**Os12g0265100 Os12g0265100 protein, Oryza sativa [A3BLJ0]**

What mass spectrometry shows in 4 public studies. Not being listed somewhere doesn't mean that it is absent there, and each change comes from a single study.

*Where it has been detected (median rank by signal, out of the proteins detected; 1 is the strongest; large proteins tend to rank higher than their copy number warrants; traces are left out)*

leaf  rank 1200 of 7800 (3 studies, 560 to 7000)
seedling  rank 960 of 4200 (1 study)
seed  rank 4100 of 6000 (1 study)

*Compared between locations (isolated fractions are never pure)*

seed vs leaf [Oryza sativa]: 6.4x lower (n=3)